Homo sapiens B3KY79 – Keratin, type II cytoskeletal 7

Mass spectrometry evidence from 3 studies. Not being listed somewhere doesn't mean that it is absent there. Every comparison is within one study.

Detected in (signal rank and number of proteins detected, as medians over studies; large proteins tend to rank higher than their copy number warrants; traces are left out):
- thrombus  #220 of 2300 (1 study)
- EBC-1 cells  #740 of 7100 (1 study)
- breast  #3000 of 7300 (1 study)